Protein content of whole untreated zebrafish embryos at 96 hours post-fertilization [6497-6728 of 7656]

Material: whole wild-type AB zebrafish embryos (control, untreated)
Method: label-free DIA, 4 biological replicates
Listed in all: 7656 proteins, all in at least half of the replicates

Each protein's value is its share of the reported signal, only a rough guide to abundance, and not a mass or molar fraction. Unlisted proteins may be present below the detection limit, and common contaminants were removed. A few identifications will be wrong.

fc03g04, SUMO-specific peptidase 3a [A2BEN4] — 5.4 ppm
pde12, 2',5'-phosphodiesterase 12 [A0A8M1NAN0] — 5.4 ppm, found in 2 of 4
pax2a, Paired box protein Pax-2a [Q90268] — 5.4 ppm, found in 3 of 4
hspb11, Heat shock protein beta-11 [A5JV83] — 5.4 ppm
acp7, Acid phosphatase type 7 [A5D6U8] — 5.4 ppm
si:ch211-107m4.1, Heterogeneous nuclear ribonucleoprotein U-like protein 2 [E9QBM3] — 5.4 ppm
LOC101885783, Phosphofurin acidic cluster sorting protein 1-like [A0A8M2BJG8] — 5.4 ppm
kif1c, Kinesin-like protein KIF1C isoform X1 [A0A8M3B025] — 5.3 ppm
armh3, Armadillo-like helical domain-containing protein 3 [Q6PGW3] — 5.3 ppm
kif13ba, Kinesin-like protein KIF13B isoform X1 [A0A8M2BH26] — 5.3 ppm
inpp5ka, Inositol polyphosphate-5-phosphatase K isoform X1 [A0A8M3AHJ9] — 5.3 ppm
syvn1, E3 ubiquitin-protein ligase synoviolin [Q803I8] — 5.3 ppm
cox4nb, Cox4 neighbor [Q7ZUY2] — 5.3 ppm
zgc:92683, Abscission/NoCut checkpoint regulator [Q6DH17] — 5.3 ppm
cetp, Cholesteryl ester transfer protein [A0A8M3ARX3] — 5.3 ppm
slc1a5, Amino acid transporter [D7RVS2] — 5.3 ppm
zgc:103518, Protein phosphatase 1D [Q5U3H7] — 5.3 ppm
ssrp1b, FACT complex subunit SSRP1 [A0A8M9PMB1] — 5.3 ppm
vldlr, Very low-density lipoprotein receptor isoform X1 [A0A8M2B1M8] — 5.3 ppm, found in 3 of 4
ctu2, Cytoplasmic tRNA 2-thiolation protein 2 [Q6DC53] — 5.3 ppm
zgc:114141, Peptide deformylase [Q4V8U4] — 5.3 ppm
znf593, Zinc finger protein 593 isoform X1 [A0A8M9P8Y6] — 5.3 ppm
etnppl, Ethanolamine-phosphate phospho-lyase [Q7SY54] — 5.3 ppm
gpcpd1, Glycerophosphocholine phosphodiesterase GPCPD1 isoform X1 [A0A8M9PHA0] — 5.3 ppm
svila, Supervillin isoform X1 [A0A8M9QII8] — 5.3 ppm
utp25, U3 small nucleolar RNA-associated protein 25 homolog [Q6PEH4] — 5.3 ppm
zgc:136875, Glycerol-3-phosphate acyltransferase 4 [Q08CV3] — 5.3 ppm, found in 3 of 4
rps6kb1a, Ribosomal protein S6 kinase [A0A8N7UVV0] — 5.3 ppm, found in 3 of 4
inppl1a, Phosphatidylinositol 3,4,5-trisphosphate 5-phosphatase 2A [Q2I6J1] — 5.3 ppm
triqk, Triple QxxK/R motif-containing protein [A5WVU9] — 5.3 ppm
zgc:55648, U3 small nucleolar RNA-associated protein 6 homolog [A9JTC5] — 5.2 ppm
mark4a, non-specific serine/threonine protein kinase [A0A8M2BCS1] — 5.2 ppm
zCNRv7, Cadherin-related neuronal receptor variable 7 [Q60I70] — 5.2 ppm
wu:fe48f07, non-specific serine/threonine protein kinase [A5WUT7] — 5.2 ppm
zgc:100928, Iron-sulfur cluster assembly enzyme ISCU, mitochondrial [Q6DC82] — 5.2 ppm
wwox, WW domain-containing oxidoreductase [Q803A8] — 5.2 ppm
smg6, Telomerase-binding protein EST1A [A0A0R4IZ84] — 5.2 ppm
taf2, Transcription initiation factor TFIID subunit 2 [Q32PW3] — 5.2 ppm
suox, sulfite oxidase [A0A0R4IKF7] — 5.2 ppm
wu:fb60d07, Carboxypeptidase B isoform 1 precursor [F1QJN9] — 5.2 ppm
peak1, Pseudopodium-enriched atypical kinase 1 [X1WGC5] — 5.2 ppm, found in 3 of 4
srpk1, SRSF protein kinase 1b isoform X1 [Q6PGU8] — 5.2 ppm
mettl2a, tRNA N(3)-cytidine methyltransferase METTL2 [A8KBL7] — 5.2 ppm
wu:fi34a03, Ubiquitin-conjugating enzyme E2Q 2 isoform 1 [X1WFM4] — 5.2 ppm
hycc1, Hyccin [Q6P121] — 5.2 ppm
mcc, Colorectal mutant cancer protein isoform X1 [A0A8M9PZA7] — 5.2 ppm
mto1, Protein MTO1 homolog, mitochondrial [A0A8M3B787] — 5.2 ppm, found in 3 of 4
si:ch211-67f24.8, Son of sevenless homolog 2 [F1R019] — 5.2 ppm
si:dkey-267i17.5, Protein prune homolog 2 [A8KB36] — 5.2 ppm
zmp:0000001301, Host cell factor 2-like [A0A8M2BKC8] — 5.2 ppm, found in 3 of 4
wu:fc60b11, Elongation factor RNA polymerase II [Q6PEG4] — 5.2 ppm
dus2, Dihydrouridine synthase 2 [E7F220] — 5.2 ppm
si:dkey-219c3.2, Si:dkey-219c3.2 [E7FFQ2] — 5.2 ppm
wasf1, Wiskott-Aldrich syndrome protein family member [A0A8M1Q749] — 5.1 ppm
rgr1, RPE-retinal G protein-coupled receptor [Q567Y2] — 5.1 ppm
cbr4, Carbonyl reductase family member 4 [Q6P0H7] — 5.1 ppm, found in 3 of 4
ergic2, Endoplasmic reticulum-Golgi intermediate compartment protein 2 [Q7T2D4] — 5.1 ppm
cb896spalt, Sal-like protein 1 [F1QI36] — 5.1 ppm
trip10, Cdc42-interacting protein 4 homolog [Q5U3Q6] — 5.1 ppm
syt7a, Synaptotagmin-7 [A0A8M9PH33] — 5.1 ppm, found in 3 of 4
si:ch73-203i15.5, Anaphase-promoting complex subunit 2 [A0A0R4ISV4] — 5.1 ppm, found in 3 of 4
si:ch73-167i17.6, Regulator of G-protein signaling 9-binding protein-like [A0A8M2BH52] — 5.1 ppm
pcdh1b, Protocadherin 1b [A0A8M3AI27] — 5.1 ppm
rab35, RAB35, member RAS oncogene family a [A0A0G2L264] — 5.1 ppm, found in 3 of 4
rtfdc1, Replication termination factor 2 [A0A8M6Z109] — 5.1 ppm
angptl2, Angiopoietin-like 2b [B0UXH5] — 5.1 ppm, found in 3 of 4
usp15, ubiquitinyl hydrolase 1 [A0A8M6YWF7] — 5.1 ppm
c2cd2, C2 calcium-dependent domain-containing 2 [A0A0G2L2I7] — 5.1 ppm
si:dkey-189j19.2, 2-hydroxyacylsphingosine 1-beta-galactosyltransferase precursor [Q1ECX6] — 5.1 ppm, found in 3 of 4
nSMase2, sphingomyelin phosphodiesterase [B1B5D9] — 5.1 ppm
wu:fj40d12, AP complex subunit sigma [A3KP21] — 5.1 ppm, found in 3 of 4
zgc:101599, CDK-activating kinase assembly factor MAT1 [A0A8M3BEN4] — 5.1 ppm
zgc:153074, NTF2-related export protein [E9QCN6] — 5.1 ppm
kntc1, Kinetochore-associated protein 1 isoform X1 [A0A8M3B017] — 5.1 ppm
cltb, Clathrin light chain [A0A286Y9F1] — 5.1 ppm
cb141, Ferritin [Q6DHT8] — 5.1 ppm
ero1a, ERO1-like protein alpha [Q7T3D1] — 5.1 ppm, found in 3 of 4
wu:fb52f06, ELL-associated factor 1 [Q6IQD2] — 5.1 ppm
vps18, Vacuolar protein sorting-associated protein 18 homolog [P59015] — 5.1 ppm
RDHB, Retinol dehydrogenase 1 [A0A286Y8B5] — 5.1 ppm, found in 3 of 4
frmd8, FERM domain-containing protein 8 [E7F221] — 5.1 ppm
zgc:101685, Thiamine pyrophosphokinase [F1RBJ9] — 5.1 ppm
wu:fj81e10, Lysosome membrane protein 2 [A0A8M9PU63] — 5.1 ppm
mroh1, Maestro heat-like repeat family member 1 [A0A8M6Z208] — 5.1 ppm
nav1b, Neuron navigator 1 isoform X1 [A0A8M6Z1D6] — 5 ppm
zgc:86813, Ribokinase [Q6IQD5] — 5 ppm
si:ch211-282b22.1, Si:ch211-282b22.1 [X1WDU0] — 5 ppm
ada, Adenosine deaminase [Q6DG22] — 5 ppm
celsr3, Cadherin EGF LAG seven-pass G-type receptor 3 isoform X1 [A0A8M3B4X6] — 5 ppm
si:dkey-93f15.3, RAS p21 protein activator 4 [A0A0R4IE78] — 5 ppm
sb:eu546, WD repeat-containing protein 44 [A5PN22] — 5 ppm
zgc:65888, A-kinase anchor protein 17A [Q6NYA9] — 5 ppm
sde2, Splicing regulator SDE2 [Q7T293] — 5 ppm
paxip1, PAX-interacting protein 1 [Q5XIY8] — 5 ppm, found in 3 of 4
setd1ba, Histone-lysine N-methyltransferase SETD1B-A [Q1LY77] — 5 ppm
zgc:66055, ArfGAP with FG repeats 1b [B0UXL9] — 5 ppm
zgc:66126, Ecdysoneless homolog (Drosophila) [Q7SXQ4] — 5 ppm
wu:fk89d01, 72 kDa type IV collagenase precursor [Q7SZM5] — 5 ppm
mettl1, tRNA (guanine-N(7)-)-methyltransferase [Q5XJ57] — 5 ppm
LOC560010, Uncharacterized protein LOC560010 isoform X1 [A0A8M9QCY5] — 5 ppm
thap4, Peroxynitrite isomerase THAP4 isoform X1 [B0S7M2] — 5 ppm
zgc:112133, MAD2 mitotic arrest deficient-like 1 (Yeast) [Q567E0] — 5 ppm
kif5a, Kinesin family member 5A [A0A0R4IWI7] — 5 ppm
lin7a, Protein lin-7 homolog [A0A8M2BC73] — 5 ppm, found in 3 of 4
zgc:162245, Transmembrane protein 119b precursor [A3KNM6] — 5 ppm
LOC798483, Proline-rich transmembrane protein 2-like [A0A8M1Q7E1] — 5 ppm
daam1l, Disheveled-associated activator of morphogenesis 1 [Q5RHJ3] — 5 ppm
si:dkey-207j16.6, Stabilin 2 [F6P8Y7] — 5 ppm
wu:fc60a10, Kalirin RhoGEF kinase b [A0A2R8RHL8] — 5 ppm
saraf, Store-operated calcium entry-associated regulatory factor [F1QPC3] — 5 ppm
dlg4, Disks large homolog 4 [Q6R005] — 5 ppm, found in 3 of 4
zgc:172284, Calcium/calmodulin-dependent protein kinase type 1D [B1H1J7] — 5 ppm
wu:fv70f10, Receptor protein-tyrosine kinase [Q5EBY4] — 5 ppm
fsd1, Fibronectin type III and SPRY domain-containing protein 1 [Q1LY10] — 5 ppm
slc25a37, Mitoferrin-1 [Q287T7] — 5 ppm
fj87h02, Zona pellucida sperm-binding protein 3 [Q5TYP2] — 5 ppm
vps8, Vacuolar protein sorting-associated protein 8 homolog isoform X1 [A0A8M3AQ47] — 5 ppm
zgc:76983, DNA-directed RNA polymerase III subunit RPC6 [Q7ZTZ0] — 5 ppm
cnn1b, Calponin [A0A0R4IGU0] — 5 ppm
dcaf6, DDB1- and CUL4-associated factor 6 isoform X1 [A0A8M2BFX4] — 4.9 ppm
cemip2, Cell surface hyaluronidase [A3KPQ7] — 4.9 ppm
ptpn3, Protein tyrosine phosphatase non-receptor type 3 [F1QLN8] — 4.9 ppm
nkiras2, NF-kappa-B inhibitor-interacting Ras-like protein 2 [Q6DGL2] — 4.9 ppm
tshz3, Teashirt homolog 3 isoform X1 [A0A0R4IDX7] — 4.9 ppm
spag1a, Sperm-associated antigen 1A [F1RBN2] — 4.9 ppm
si:ch211-212c13.10, Alpha-2-macroglobulin-P-like isoform X1 [A0A8M1QHK3] — 4.9 ppm, found in 2 of 4
elmod2, ELMO domain-containing protein 2 isoform X1 [A0A8M3AT43] — 4.9 ppm
fj33c07, Inhibitor of nuclear factor kappa B kinase regulatory subunit gamma [F1QHG7] — 4.9 ppm, found in 3 of 4
myzap, Myocardial zonula adherens protein [A0A8M9Q8W7] — 4.9 ppm
im:7145112, Zinc phosphodiesterase ELAC protein 2 [F1QHE2] — 4.9 ppm
crygm2f, Crystallin, gamma M2f [A8KBB6] — 4.9 ppm, found in 3 of 4
wu:fj54b01, Uncharacterized protein KIAA0513 homolog [Q6GML0] — 4.9 ppm
LOC100332329, Unconventional myosin-IXb [A0A8M3B5A2] — 4.9 ppm
si:ch211-243j20.2, Uridine-cytidine kinase [A0A8M9PQ05] — 4.9 ppm, found in 3 of 4
wu:fa96d08, Histone deacetylase [A0A0R4IAH0] — 4.9 ppm, found in 3 of 4
si:dkey-16p21.7, Serine/threonine-protein kinase BRSK1 isoform X1 [A0A8M3AY36] — 4.9 ppm, found in 2 of 4
c2cd5, C2 domain-containing protein 5 isoform X1 [A0A8M9P9Y4] — 4.9 ppm
ldlrb, Low-density lipoprotein receptor [A0A8M6Z1D1] — 4.9 ppm
reep3, Receptor expression-enhancing protein 3 [Q7ZVX5] — 4.9 ppm
babam1, BRISC and BRCA1-A complex member 1 [Q6AXK4] — 4.9 ppm
pbx2, Pre-B-cell leukemia homeobox 2 isoform X1 [A0A8M6YV86] — 4.9 ppm
si:dkey-217d24.6, Protein Wiz isoform X1 [I3ITC3] — 4.9 ppm, found in 3 of 4
zgc:114069, protein-tyrosine-phosphatase [F1QYI8] — 4.9 ppm
LOC100534722, RNA-binding protein MEX3B-like [A0A8M6YWI6] — 4.9 ppm
si:ch211-152p11.2, valine--tRNA ligase [B3DIT4] — 4.9 ppm
si:dkey-33c12.4, Si:dkey-33c12.4 isoform X1 [A0A8M9QFE8] — 4.9 ppm
si:dkey-98f17.5, Si:dkey-98f17.5 [B3DHW7] — 4.9 ppm
snx30, Sorting nexin-30 [Q566W7] — 4.8 ppm
psen2, Presenilin-2 [Q90ZE4] — 4.8 ppm, found in 3 of 4
zgc:162722, Histone deacetylase complex subunit SAP130 [F1REK0] — 4.8 ppm
id:ibd5068, Nicotinamide-nucleotide adenylyltransferase [E9QH56] — 4.8 ppm
stub1, E3 ubiquitin-protein ligase CHIP isoform X1 [A0A8M9P5S7] — 4.8 ppm
cybc1, Cytochrome b-245 chaperone 1 homolog [Q6DGA7] — 4.8 ppm
fc09a06, Dual-specificity phosphatase 11 (RNA/RNP complex 1-interacting) [E9QD92] — 4.8 ppm
zgc:101640, Cytoplasmic phosphatidylinositol transfer protein 1 isoform X1 [A0A8M2B473] — 4.8 ppm
zgc:63952, Programmed cell death 6 [Q7T3D5] — 4.8 ppm, found in 2 of 4
masp2, Mannan-binding lectin serine protease 2 precursor [A0A8M1NGF4] — 4.8 ppm
ppip5k2, Inositol hexakisphosphate and diphosphoinositol-pentakisphosphate kinase [A0A8M3BCT9] — 4.8 ppm
tacc1, Transforming acidic coiled-coil-containing protein 1 isoform X1 [A0A8M9PU00] — 4.8 ppm
im:7159505, KDEL motif-containing protein 2 [A5PLC1] — 4.8 ppm
fb52h04, Serine peptidase inhibitor, Kunitz type, 2 [F1QEV7] — 4.8 ppm
zgc:64226, Sp4 transcription factor [Q7T300] — 4.8 ppm
zgc:112077, Ubiquitin-conjugating enzyme E2 G2 [Q567F7] — 4.8 ppm
zgc:86729, NAD-dependent protein deacetylase sirtuin-6 [Q6IQK0] — 4.8 ppm
itsn2b, Intersectin-2 isoform X1 [A0A8M2B5Q5] — 4.8 ppm
zgc:153240, Protein Njmu-R1 isoform X1 [A0A8M2BB60] — 4.8 ppm, found in 3 of 4
zgc:101724, Protein tyrosine phosphatase 4A2b [Q5U3R3] — 4.8 ppm
xpot, Exportin-T [Q5SPJ8] — 4.8 ppm
zgc:153437, MAPK regulated corepressor interacting protein 2 [Q1MT54] — 4.8 ppm, found in 3 of 4
kdm4ab, [histone H3]-trimethyl-L-lysine(9) demethylase [F1QNG0] — 4.8 ppm, found in 3 of 4
samhd1, Deoxynucleoside triphosphate triphosphohydrolase SAMHD1 [Q502K2] — 4.8 ppm
tgm2l, Protein-glutamine gamma-glutamyltransferase 2 [A3KQ87] — 4.8 ppm
hikeshi, Protein Hikeshi [Q568T4] — 4.8 ppm
map4k3b, non-specific serine/threonine protein kinase [A0A8M9Q6N4] — 4.8 ppm
arhgap39, Rho GTPase-activating protein 39 [A0A8M3AWI5] — 4.8 ppm, found in 3 of 4
jmjd3, [histone H3]-trimethyl-L-lysine(27) demethylase [A0A8M9QGN3] — 4.8 ppm
stk10, Serine/threonine-protein kinase 10 [Q7SY52] — 4.8 ppm
si:ch211-61f14.1, Kinesin-like protein [B0S7G2] — 4.7 ppm
ActrIIB, Serine/threonine-protein kinase receptor [Q9YGU4] — 4.7 ppm, found in 3 of 4
im:7159195, Visinin-like 1b [Q5TZ35] — 4.7 ppm, found in 3 of 4
gbp2, Guanylate-binding protein 1 [E9QF26] — 4.7 ppm
pikfyve, 1-phosphatidylinositol-3-phosphate 5-kinase [A0A8M3AW30] — 4.7 ppm
si:ch211-251p5.5, Protein tyrosine phosphatase 4A3b [E7FA22] — 4.7 ppm
LOC100334911, Ankyrin repeat and SAM domain-containing protein 1A-like [A0A8M9PTT7] — 4.7 ppm
mitc1, 5'-(N(7)-methylguanosine 5'-triphospho)-[mRNA] hydrolase [Q803I0] — 4.7 ppm
LOC101884621, Zinc finger protein 239-like [A0A8M2BHP7] — 4.7 ppm
cb1074, Na(+)/H(+) exchange regulatory cofactor NHE-RF3 [F1QTX0] — 4.7 ppm
tspan31, Tetraspanin-31 [Q7ZUB3] — 4.7 ppm, found in 3 of 4
bola3, BolA family member 3 [Q6DC87] — 4.7 ppm, found in 3 of 4
dlg1l, Discs large homolog 1-like protein [Q5PYH5] — 4.7 ppm
LOC101884438, inositol-polyphosphate 5-phosphatase [A0A8M9PYV7] — 4.7 ppm
im:7141316, RNA-binding motif protein X-linked 2 [F1RAH8] — 4.7 ppm
si:dkey-77n11.1, BCL2-interacting protein-like [A8DZD4] — 4.7 ppm
mbnl2, Muscleblind-like protein 2 isoform X1 [A0A8M2BFL2] — 4.7 ppm
apbb1ip, Amyloid beta A4 precursor protein-binding family B member 1-interacting protein [Q6PFT9] — 4.7 ppm
tango6, Transport and Golgi organization protein 6 homolog isoform X1 [A0A2R8Q077] — 4.7 ppm
rragc, Ras-related GTP-binding protein [A0A0R4IZL6] — 4.7 ppm
tmem259, Membralin isoform X1 [E7FCD1] — 4.7 ppm, found in 3 of 4
tnfaip8l2b, Tumor necrosis factor, alpha-induced protein 8-like protein 2 B [Q7T364] — 4.7 ppm, found in 3 of 4
clmp, CXADR-like membrane protein [A0A2R8Q356] — 4.7 ppm, found in 3 of 4
si:dkey-46g23.1, Si:dkey-46g23.1 [A0A286YB96] — 4.7 ppm
cylda, Ubiquitin carboxyl-terminal hydrolase CYLD [E7FEV5] — 4.7 ppm
foxp2, Forkhead box P2 [Q4JNX5] — 4.7 ppm
exoc6b, Exocyst complex component [A0A8M9Q814] — 4.7 ppm
wu:fj98c11, Zgc:66433 [Q6PCR1] — 4.7 ppm
zgc:101523, Leucine-rich repeat-containing protein 1 [Q5BL36] — 4.6 ppm, found in 3 of 4
slc4a1ap, Kanadaptin isoform X1 [E7F3T1] — 4.6 ppm
ankrd11, Ankyrin repeat domain 11 [A0A8M3AUK7] — 4.6 ppm, found in 3 of 4
plppr1, Phospholipid phosphatase-related protein type 1 [Q6IQH6] — 4.6 ppm
zgc:92437, UBX domain-containing protein 7 [Q6P3G3] — 4.6 ppm
triob, non-specific serine/threonine protein kinase [A0A8M3AHT8] — 4.6 ppm
pik3ca, phosphatidylinositol-4,5-bisphosphate 3-kinase [F1QAD7] — 4.6 ppm
fc54c06, Serum response factor-binding protein 1 [Q6DI30] — 4.6 ppm
zgc:152914, Protein Dr1 [Q08BR1] — 4.6 ppm
ibtk, Inhibitor of Bruton agammaglobulinemia tyrosine kinase [A0A286YAJ6] — 4.6 ppm
tbl1xr1, Tbl1x receptor 1b [A5WVU0] — 4.6 ppm
naa38, N-alpha-acetyltransferase 38, NatC auxiliary subunit [A2BIG9] — 4.6 ppm, found in 3 of 4
plcxd3, PI-PLC X domain-containing protein 3 [Q58EK3] — 4.6 ppm
grifin, Grifin [Q6DGJ1] — 4.6 ppm, found in 3 of 4
si:dkeyp-84a8.8, Family with sequence similarity 207 member A [Q1LWH6] — 4.6 ppm
ppt2, Lysosomal thioesterase PPT2 precursor [A3KPZ6] — 4.6 ppm
rlim, E3 ubiquitin-protein ligase RLIM [E7FH41] — 4.6 ppm
fi15e02, GA repeat binding protein, beta 2a [A3KQS6] — 4.6 ppm, found in 2 of 4
fc84f09, Synaptosomal-associated protein 29 [A0A8M1NZG6] — 4.6 ppm
zmiz2, Zinc finger MIZ domain-containing protein 2 isoform X1 [A0A8M2B1Q3] — 4.6 ppm
cb1031, Sorting nexin 8a [F6NGW9] — 4.6 ppm
ccdc43, Coiled-coil domain-containing protein 43 [Q6PFL6] — 4.6 ppm
si:ch73-61d6.3, Occludin [A0A8M1PUX9] — 4.6 ppm
alpk3a, Alpha-protein kinase 3 isoform X1 [A0A8M9Q9T8] — 4.6 ppm
wnt5b, Protein Wnt-5b [Q92050] — 4.6 ppm
zgc:56165, CD2 antigen (Cytoplasmic tail) binding protein 2 [Q7ZV87] — 4.6 ppm
fndc3bb, Fibronectin type III domain-containing protein 3B [A0A8M1RRY6] — 4.6 ppm